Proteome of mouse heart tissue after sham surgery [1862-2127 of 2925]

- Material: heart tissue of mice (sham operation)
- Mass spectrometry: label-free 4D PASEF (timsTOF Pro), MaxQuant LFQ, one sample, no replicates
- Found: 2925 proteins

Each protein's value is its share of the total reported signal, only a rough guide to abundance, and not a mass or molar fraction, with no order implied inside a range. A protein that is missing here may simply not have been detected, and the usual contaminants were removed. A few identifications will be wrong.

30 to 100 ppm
gene_name,protein
Aamdc,Mth938 domain-containing protein
Aars1,"Alanine--tRNA ligase, cytoplasmic"
Abhd14b,Putative protein-lysine deacylase ABHD14B
Abhd16a,Phosphatidylserine lipase ABHD16A
Afdn,Afadin
Ahcyl1,S-adenosylhomocysteine hydrolase-like protein 1
Akap12,A-kinase anchor protein 12
Alas1,"5-aminolevulinate synthase, non-specific, mitochondrial"
Apex1,DNA repair nuclease/redox regulator APEX1
Arf4,ADP-ribosylation factor 4
Atl3,Atlastin-3
Atp6v0d1,V-type proton ATPase subunit d 1
Camk1,Calcium/calmodulin-dependent protein kinase type 1
Cd151,CD151 antigen
Cdk5,Cyclin-dependent kinase 5
Cebpzos,Protein CEBPZOS
Chchd4,Mitochondrial intermembrane space import and assembly protein 40
Cobll1,Cordon-bleu protein-like 1
Cpne1,Copine-1
Ctnnd1,Catenin delta-1
Cul3,Cullin-3
Cutc,Copper homeostasis protein cutC homolog
Cyrib,CYFIP-related Rac1 interactor B
Dhrs1,Dehydrogenase/reductase SDR family member 1
Dnajc30,"DnaJ homolog subfamily C member 30, mitochondrial"
Ecsit,"Evolutionarily conserved signaling intermediate in Toll pathway, mitochondrial"
Eif3g,Eukaryotic translation initiation factor 3 subunit G
Esam,Endothelial cell-selective adhesion molecule
Esyt2,Extended synaptotagmin-2
Fdxr,"NADPH:adrenodoxin oxidoreductase, mitochondrial"
Fetub,Fetuin-B
Fsd2,Fibronectin type III and SPRY domain-containing protein 2
Gadd45gip1,Large ribosomal subunit protein mL64
Gdpd1,Lysophospholipase D GDPD1
Gpcpd1,Glycerophosphocholine phosphodiesterase GPCPD1
Gstm4,Glutathione S-transferase Mu 4
Gstt1,Glutathione S-transferase theta-1
H1-1,Histone H1.1
Hmgb1,High mobility group protein B1
Hnrnpll,Heterogeneous nuclear ribonucleoprotein L-like
Ifitm3,Interferon-induced transmembrane protein 3
Ilvbl,2-hydroxyacyl-CoA lyase 2
Inpp5a,Inositol polyphosphate-5-phosphatase A
Inppl1,"Phosphatidylinositol 3,4,5-trisphosphate 5-phosphatase 2"
Itih4,"Inter alpha-trypsin inhibitor, heavy chain 4"
Krt8,"Keratin, type II cytoskeletal 8"
Lama5,Laminin subunit alpha-5
Lcp1,Plastin-2
Lmnb2,Lamin-B2
Maoa,Amine oxidase [flavin-containing] A
Map2k1,Dual specificity mitogen-activated protein kinase kinase 1
Mapk14,Mitogen-activated protein kinase 14
Mapk9/Mapk10,Mitogen-activated protein kinase 9
Mapkapk2,MAP kinase-activated protein kinase 2
Mlec,Malectin
Mri1,Methylthioribose-1-phosphate isomerase
Mrpl13,Large ribosomal subunit protein uL13m
Mrpl41,Large ribosomal subunit protein mL41
Mrpl51,Large ribosomal subunit protein mL51
Mrpl9,Large ribosomal subunit protein bL9m
Mrps14,Small ribosomal subunit protein uS14m
Mrps15,Small ribosomal subunit protein uS15m
Mrps21,Small ribosomal subunit protein bS21m
Mrps35,Small ribosomal subunit protein mS35
Mtm1,Myotubularin
Myl12b,Myosin regulatory light chain 12B
Ncln,BOS complex subunit NCLN
Ndrg1,Protein NDRG1
Nme3,Nucleoside diphosphate kinase 3
Nt5dc3,5'-nucleotidase domain-containing protein 3
Nudt19,Acyl-coenzyme A diphosphatase NUDT19
Oxld1,Oxidoreductase-like domain-containing protein 1
Pcyt1a/Pcyt1b,Choline-phosphate cytidylyltransferase A
Pdcd6,Programmed cell death protein 6
Pfdn2,Prefoldin subunit 2
Plod1,"Procollagen-lysine,2-oxoglutarate 5-dioxygenase 1"
Ppip5k2,Inositol hexakisphosphate and diphosphoinositol-pentakisphosphate kinase 2
Preb,Guanine nucleotide-exchange factor SEC12
Prkab1,5'-AMP-activated protein kinase subunit beta-1
Prpf8,Pre-mRNA-processing-splicing factor 8
Ptpmt1,Phosphatidylglycerophosphatase and protein-tyrosine phosphatase 1
Rcc2,Protein RCC2
Rdh13,Retinol dehydrogenase 13
Scfd1,Sec1 family domain-containing protein 1
Sh3bgrl3,SH3 domain-binding glutamic acid-rich-like protein 3
Sirt2,NAD-dependent protein deacetylase sirtuin-2
Slc29a1,Equilibrative nucleoside transporter 1
Sms,Spermine synthase
Sncg,Gamma-synuclein
Snu13,NHP2-like protein 1
Snx3,Sorting nexin-3
Snx5,Sorting nexin-5
Ssb,Lupus La protein homolog
Svil,Supervillin
Tars1,"Threonine--tRNA ligase 1, cytoplasmic"
Tcea1,Transcription elongation factor A protein 1
Tmem201,Transmembrane protein 201
Tmem43,Transmembrane protein 43
Tomm34,Mitochondrial import receptor subunit TOM34
Trim63,E3 ubiquitin-protein ligase TRIM63
U2af1,Splicing factor U2AF 35 kDa subunit
Ube3a,Ubiquitin-protein ligase E3A
Ubl4a,Ubiquitin-like protein 4A
Usp4,Ubiquitin carboxyl-terminal hydrolase 4
Vwa1,von Willebrand factor A domain-containing protein 1

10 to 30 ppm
gene,protein_name
Abat,"4-aminobutyrate aminotransferase, mitochondrial"
Abcc1,Multidrug resistance-associated protein 1
Abcd1,ATP-binding cassette sub-family D member 1
Abcf2,ATP-binding cassette sub-family F member 2
Acbd3,Golgi resident protein GCP60
Ace,Angiotensin-converting enzyme
Adam10,Disintegrin and metalloproteinase domain-containing protein 10
Ado,2-aminoethanethiol dioxygenase
Afm,Afamin
Agpat2,1-acyl-sn-glycerol-3-phosphate acyltransferase beta
Akr1e2,"1,5-anhydro-D-fructose reductase"
Akt2,RAC-beta serine/threonine-protein kinase
Aldh1l2,Mitochondrial 10-formyltetrahydrofolate dehydrogenase
Anpep,Aminopeptidase N
Ap1m1,AP-1 complex subunit mu-1
Appl1,DCC-interacting protein 13-alpha
Atp6v1e1,V-type proton ATPase subunit E 1
Atxn10,Ataxin-10
Ca4,Carbonic anhydrase 4
Camk2g,Calcium/calmodulin-dependent protein kinase type II subunit gamma
Capg,Macrophage-capping protein
Cd93,Complement component C1q receptor
Cdipt,CDP-diacylglycerol--inositol 3-phosphatidyltransferase
Chp1,Calcineurin B homologous protein 1
Coasy,Bifunctional coenzyme A synthase
Copz2,Coatomer subunit zeta-2
Creg1,Protein CREG1
Cul1,Cullin-1
Cygb,Cytoglobin
Ddx6,Probable ATP-dependent RNA helicase DDX6
Dhx9,ATP-dependent RNA helicase A
Dsc2,Desmocollin-2
Dync1li2,Cytoplasmic dynein 1 light intermediate chain 2
Dynlt3,Dynein light chain Tctex-type 3
Edc4,Enhancer of mRNA-decapping protein 4
Edf1,Endothelial differentiation-related factor 1
Egln1,Egl nine homolog 1
Ehbp1l1,EH domain-binding protein 1-like protein 1
Ehhadh,Peroxisomal bifunctional enzyme
Eif4b,Eukaryotic translation initiation factor 4B
Eif4g2,Eukaryotic translation initiation factor 4 gamma 2
Emc3,ER membrane protein complex subunit 3
Emc7,Endoplasmic reticulum membrane protein complex subunit 7
Entpd1,Ectonucleoside triphosphate diphosphohydrolase 1
Entpd2,Ectonucleoside triphosphate diphosphohydrolase 2
Epn1,Epsin-1
Eri3,ERI1 exoribonuclease 3
Erlin2,Erlin-2
Faf1,FAS-associated factor 1
Fam114a1,Protein Noxp20
Fasn,Fatty acid synthase
Fkbp8,Peptidyl-prolyl cis-trans isomerase FKBP8
Fv1,Friend virus susceptibility protein 1
G3bp2,Ras GTPase-activating protein-binding protein 2
Galm,Galactose mutarotase
Galt,Galactose-1-phosphate uridylyltransferase
Gatb,"Glutamyl-tRNA(Gln) amidotransferase subunit B, mitochondrial"
Glrx2,"Glutaredoxin-2, mitochondrial"
Gpam,"Glycerol-3-phosphate acyltransferase 1, mitochondrial"
Gpsm1,G-protein-signaling modulator 1
H2-D1/H2-L,"H-2 class I histocompatibility antigen, D-B alpha chain"
Hacd3,Very-long-chain (3R)-3-hydroxyacyl-CoA dehydratase 3
Hars2,"Histidine--tRNA ligase, mitochondrial"
Homer1,Homer protein homolog 1
Hopx,Homeodomain-only protein
Hpcal1,Hippocalcin-like protein 1
Hsdl1,Inactive hydroxysteroid dehydrogenase-like protein 1
Hspb3,Heat shock protein beta-3
Htatip2,Protein HTATIP2
Igbp1,Immunoglobulin-binding protein 1
Inhca,Inhibitor of carbonic anhydrase
Itga1,Integrin alpha-1
Klhl31,Kelch-like protein 31
Lbr,Delta(14)-sterol reductase LBR
Lias,"Lipoyl synthase, mitochondrial"
Lmf1,Lipase maturation factor 1
Marchf5,E3 ubiquitin-protein ligase MARCHF5
Mecp2,Methyl-CpG-binding protein 2
Mesd,LRP chaperone MESD
Metap1,Methionine aminopeptidase 1
Mob4,MOB-like protein phocein
Mrpl11,Large ribosomal subunit protein uL11m
Mrpl15,Large ribosomal subunit protein uL15m
Mrpl28,Large ribosomal subunit protein bL28m
Mrpl46,Large ribosomal subunit protein mL46
Mrps17,Small ribosomal subunit protein uS17m
Mrps34,Small ribosomal subunit protein mS34
Mtif2,"Translation initiation factor IF-2, mitochondrial"
Mup18/Mup6/Mup11/…,Major urinary protein 18
Mydgf,Myeloid-derived growth factor
Ndufaf6,"NADH dehydrogenase (ubiquinone) complex I, assembly factor 6"
Niban2,Protein Niban 2
Nif3l1,NIF3-like protein 1
Nmt1,Glycylpeptide N-tetradecanoyltransferase 1
Nrp1,Neuropilin-1
Nt5c3b,7-methylguanosine phosphate-specific 5'-nucleotidase
Nubpl,Iron-sulfur cluster transfer protein NUBPL
Nudt21,Cleavage and polyadenylation specificity factor subunit 5
Oma1,"Metalloendopeptidase OMA1, mitochondrial"
Ostf1,Osteoclast-stimulating factor 1
Pcbd2,Pterin-4-alpha-carbinolamine dehydratase 2
Pcyt2,Ethanolamine-phosphate cytidylyltransferase
Pdlim3,PDZ and LIM domain protein 3
Pfdn6,Prefoldin subunit 6
Phyh,"Phytanoyl-CoA dioxygenase, peroxisomal"
Pigs,GPI-anchor transamidase component PIGS
Pitpnb,Phosphatidylinositol transfer protein beta isoform
Pnpla8,Calcium-independent phospholipase A2-gamma
Ppme1,Protein phosphatase methylesterase 1
Ppp1r12a,Protein phosphatase 1 regulatory subunit 12A
Prdx4,Peroxiredoxin-4
Prune1,Exopolyphosphatase PRUNE1
Psmb8,Proteasome subunit beta type-8
Psme4,Proteasome activator complex subunit 4
Psmg2,Proteasome assembly chaperone 2
Pspc1,Paraspeckle component 1
Ptcd2,"Pentatricopeptide repeat-containing protein 2, mitochondrial"
Pts,6-pyruvoyl tetrahydrobiopterin synthase
Q6PIU9,Uncharacterized protein FLJ45252 homolog
Qrsl1,"Glutamyl-tRNA(Gln) amidotransferase subunit A, mitochondrial"
Rab8a,Ras-related protein Rab-8A
Rars2,"Probable arginine--tRNA ligase, mitochondrial"
Rbm39,RNA-binding protein 39
Rwdd1,RWD domain-containing protein 1
Sco2,"Protein SCO2 homolog, mitochondrial"
Sec23ip,SEC23-interacting protein
Sec61a1,Protein transport protein Sec61 subunit alpha isoform 1
Selenot,Thioredoxin reductase-like selenoprotein T
Smim12,Small integral membrane protein 12
Smyd2,N-lysine methyltransferase SMYD2
Snrnp70,U1 small nuclear ribonucleoprotein 70 kDa
Sod3,Extracellular superoxide dismutase [Cu-Zn]
Srp54,Signal recognition particle subunit SRP54
Stk24/Stk26,Serine/threonine-protein kinase 24
Stk39,STE20/SPS1-related proline-alanine-rich protein kinase
Sub1,Activated RNA polymerase II transcriptional coactivator p15
Sun2,SUN domain-containing protein 2
Sync,Syncoilin
Synj2bp,Synaptojanin-2-binding protein
Synpo2l,Synaptopodin 2-like protein
Tars2,"Threonine--tRNA ligase, mitochondrial"
Tars3,"Threonine--tRNA ligase 2, cytoplasmic"
Tgfbi,Transforming growth factor-beta-induced protein ig-h3
Thnsl1,Threonine synthase-like 1
Thrap3,Thyroid hormone receptor-associated protein 3
Timm10b,Mitochondrial import inner membrane translocase subunit Tim10 B
Tmem126b,"Complex I assembly factor TMEM126B, mitochondrial"
Tmem223,Transmembrane protein 223
Tnni3k,Serine/threonine-protein kinase TNNI3K
Tomm40l,Mitochondrial import receptor subunit TOM40B
Tpd52,Tumor protein D52
Trak1,Trafficking kinesin-binding protein 1
Trmu,Mitochondrial tRNA-specific 2-thiouridylase 1
Txndc12,Thioredoxin domain-containing protein 12
Txndc5,Thioredoxin domain-containing protein 5
Ube2i,SUMO-conjugating enzyme UBC9
Ube2z,Ubiquitin-conjugating enzyme E2 Z
Ubr4,E3 ubiquitin-protein ligase UBR4
Urod,Uroporphyrinogen decarboxylase
Uros,Uroporphyrinogen-III synthase
Ykt6,Synaptobrevin homolog YKT6